Hordeum vulgare A0A287UY47, Uncharacterized protein

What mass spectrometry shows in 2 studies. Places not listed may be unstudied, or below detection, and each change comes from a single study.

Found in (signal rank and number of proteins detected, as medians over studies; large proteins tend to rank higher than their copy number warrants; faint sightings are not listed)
• root; #830 of 1900 (1 study)
• shoot; #790 of 1800 (1 study)

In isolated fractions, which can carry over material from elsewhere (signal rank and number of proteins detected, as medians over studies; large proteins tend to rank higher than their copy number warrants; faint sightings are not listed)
• root tip, chromosome-depleted fraction; #820 of 4200 (1 study)